Mus musculus L-threonine aldolase (Tha1) [Q6XPS7]

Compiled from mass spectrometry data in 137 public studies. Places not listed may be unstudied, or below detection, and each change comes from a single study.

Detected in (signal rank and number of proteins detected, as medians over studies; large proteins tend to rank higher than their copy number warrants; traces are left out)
left ventricle; #730 of 4900 (2 studies, 560 to 900)
right ventricle; #940 of 4900 (3 studies, 600 to 1500)
peritoneal macrophages; #1200 of 6800 (1 study)
left atrium; #1200 of 5500 (1 study)
right atrium; #1300 of 5500 (1 study)
intestinal crypts; #1100 of 4100 (1 study)
glomerulus; #1500 of 7400 (2 studies, 1400 to 1600)
kidney tubules; #1400 of 6100 (2 studies, 1000 to 1800)
intestinal epithelial cells; #1600 of 7300 (1 study)
large intestine; #1700 of 7300 (1 study)
stomach; #1900 of 7700 (3 studies, 1800 to 5100)
type II pneumocytes; #860 of 1600 (1 study)
heart; #1400 of 4100 (22 studies, middle half 1100 to 1500)
splenic red pulp macrophages; #1700 of 6400 (1 study)
heart infarct border zone; #1300 of 2900 (1 study)
circle of Willis; #1500 of 4000 (1 study)
pancreatic islets; #1900 of 5900 (3 studies, 1800 to 2500)
astrocytes; #2000 of 6200 (1 study)
MIN6 cells; #2400 of 8300 (1 study)
heart left ventricle; #1900 of 5100 (1 study)
peritoneal exudate cells; #1800 of 4700 (1 study)
proximal colon; #2100 of 5900 (1 study)
tibialis anterior muscle; #1500 of 3000 (1 study)
brown adipose tissue; #1900 of 4300 (2 studies, 950 to 2800)
liver; #2200 of 5700 (31 studies, middle half 1900 to 2700)
adipose tissue; #2400 of 6500 (1 study)
distal colon; #2300 of 6000 (1 study)
subcutaneous white adipose tissue; #2300 of 6100 (1 study)
peritoneal mast cells; #2000 of 4700 (1 study)
gonadal adipose tissue; #2400 of 6400 (1 study)
small intestine; #2200 of 5200 (1 study)
hepatocytes; #2700 of 7100 (2 studies, 1600 to 3900)
testis; #3100 of 8900 (2 studies, 1800 to 4400)
soleus muscle; #2400 of 5100 (2 studies, 1500 to 3200)
kidney; #2700 of 6700 (8 studies, middle half 1900 to 3900)
bone marrow-derived macrophages; #2600 of 5900 (2 studies, 2300 to 2800)
skeletal muscle; #2100 of 3700 (4 studies, 1400 to 2600)
intestine; #3000 of 7600 (3 studies, 2100 to 4200)
B16 cells; #2600 of 5600 (1 study)
quadriceps muscle; #2500 of 4700 (2 studies, 2100 to 2900)
brain endothelial cells; #3200 of 7200 (1 study)
sperm; #2600 of 4700 (2 studies, 2400 to 2800)
small intestine epithelium; #2700 of 4900 (1 study)
muscle; #2300 of 3500 (1 study)
microglia; #3100 of 5800 (2 studies, 3000 to 3100)
pancreas; #3600 of 7900 (1 study)
ileum; #3200 of 6100 (1 study)
spleen; #3700 of 8300 (3 studies, 3300 to 4000)
lung; #3500 of 7400 (6 studies, 3100 to 5600)
cortex; #3400 of 6700 (1 study)
gastrocnemius muscle; #2800 of 4700 (2 studies, 2400 to 3200)
kidney glomerulus; #3900 of 8800 (1 study)
pancreatic epithelial cells; #3100 of 5400 (1 study)
colon; #3300 of 6100 (2 studies, 3300 to 3400)
bone marrow; #3800 of 7600 (2 studies, 3500 to 4100)
Hoxb8-derived macrophages; #2900 of 4300 (1 study)
glomeruli; #4300 of 9700 (1 study)
midbrain; #3200 of 5100 (1 study)
striatum; #3200 of 4900 (2 studies, 3000 to 3500)
cerebellum; #3800 of 6900 (1 study)
hypothalamus; #4000 of 6700 (2 studies, 3800 to 4200)
cancer-associated fibroblasts; #3700 of 5500 (1 study)
thoracic aorta; #4400 of 7900 (1 study)
CD8+ T cells; #4200 of 7100 (2 studies, 4100 to 4200)
IMG microglial cells; #4500 of 7700 (2 studies, 4100 to 4800)
cerebral cortex; #4100 of 6300 (1 study)
thymus; #4700 of 8000 (1 study)
hippocampus; #4700 of 7500 (4 studies, 3400 to 5200)
brain; #4800 of 7600 (5 studies, 2900 to 6500)
gonadal white adipocytes; #4900 of 7600 (1 study)
thalamus; #5300 of 8800 (1 study)
hippocampal neurons; #5500 of 8000 (1 study)

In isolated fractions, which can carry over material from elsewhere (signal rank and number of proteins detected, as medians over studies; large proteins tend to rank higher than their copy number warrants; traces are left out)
heart, mitochondria; #300 of 3000 (1 study)
brown adipose tissue, mitochondria; #960 of 4300 (1 study)

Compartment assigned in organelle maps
mitochondrion; liver

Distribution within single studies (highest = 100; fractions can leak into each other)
left ventricle 100, right ventricle 83, left atrium 26, right atrium 22
kidney 100, liver 71, brain 34
heart 100, kidney 40, skeletal muscle 34, liver 29, down to bone marrow 9

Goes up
TLR9 ligand added vs none, in wild-type B cells stimulated with anti-IgM and anti-CD40 — splenic CD23+ B cells from mice, purified and stimulated in vitro — 3.7-fold (n=4)
TLR9 ligand added vs none, in Rock1 knockout B cells stimulated with anti-IgM and anti-CD40 — splenic CD23+ B cells from mice, purified and stimulated in vitro — 4.2-fold (n=4)
voluntary wheel running vs sedentary, male mice at ZT4 — biceps femoris muscle of young mice — 1.5-fold (n=3)
4 weeks vs 1 week of age — brain of C57BL/6J mice — 1.7-fold (n=9)
12 weeks high-fat diet vs chow diet, in wild type — brown adipose tissue of mice — 1.8-fold (n=4)
4 weeks vs 1 week of age — kidney of C57BL/6J mice — 3.3-fold (n=10)
Coasy ASO vs control ASO, both on CDAHFD — liver of mice — 1.6-fold (n=6)
Ndufs4 knockout vs non-targeting control — allograft tumors of mouse melanoma cells grown in C57BL/6 mice — 1.3-fold (n=4)
4 weeks vs 1 week of age — spleen of C57BL/6J mice — 1.9-fold (n=10)

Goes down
germline Ucp1 knockout vs wild type — brown adipose tissue of adult mice — 1.4-fold (n=8)
CD3/CD28 activation for 48 h vs non-stimulated, empty vector — primary CD4+ T cells from mice transduced with an empty vector — 1.7-fold (n=4)
CD3/CD28 stimulation for 48 h vs not stimulated, Foxk1 knockout — CD8+ T cells from wild-type mice — 3.4-fold (n=4)
Ssbp1 knockout vs control — ultrapure mitochondria isolated from hearts of 17-week-old mice — 1.6-fold (n=5)
heterozygous Chchd10 mutant knock-in vs wild type — heart tissue of mice — 1.4-fold (n=4)
Tfam knockout vs control — Percoll-purified mitochondria from hearts of mice — 1.6-fold (n=2)
Mterf4 knockout vs control — Percoll-purified mitochondria from hearts of mice — 1.5-fold (n=4)
Twnk knockout vs control — Percoll-purified mitochondria from hearts of mice — 1.9-fold (n=3)
AAV wild-type Rbm20 vs PBS, in wild-type mice — hearts of mice — 1.6-fold (n=4)
Rbm20-R636Q homozygous (DCM) vs wild type, both given PBS — hearts of mice — 1.5-fold (n=4)
Rbm20 P635L knock-in vs wild type — NP-40 soluble fraction of left ventricles of 14-17 week old mice — 1.3-fold (n=6)
Rbm20 R636Q knock-in vs wild type — NP-40 soluble fraction of left ventricles of 14-17 week old mice — 1.4-fold (n=6)
unilateral ureteral obstruction vs sham operation — kidney of adult mice — 3.8-fold (n=5)
high-fat diet, L-NAME and chronic hypoxia vs standard chow diet — left ventricle of adult mice — 1.5-fold (n=5)
hepatocyte Tsc1 knockout vs wild type — livers of adult female mice after 24 h fasting — 1.4-fold (n=4)
IL-4 vs untreated — cultured primary mouse mast cells — 1.8-fold (n=4)
IL-4 and IL-33 vs untreated — cultured primary mouse mast cells — 1.6-fold (n=4)
high-fat diet, L-NAME and chronic hypoxia vs standard chow diet — right ventricle of adult mice — 1.6-fold (n=4)

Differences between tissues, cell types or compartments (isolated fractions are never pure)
kidney vs brain — Mus musculus — 2.9-fold higher (n=2)
kidney vs liver, ZT4 — Mus musculus nuclear extract — 2-fold higher (n=3)
kidney vs liver, ZT7 — Mus musculus nuclear extract — 2.5-fold higher (n=3)
left atrium vs left ventricle — heart tissue of mice — 3.8-fold lower (n=3)
liver vs brain — Mus musculus — 2.1-fold higher (n=2)
lung vs liver, ZT7 — Mus musculus nuclear extract — 2.1-fold lower (n=3)
lung vs liver, ZT10 — Mus musculus nuclear extract — 2.7-fold lower (n=3)
right atrium vs right ventricle — heart tissue of mice — 3.6-fold lower (n=3)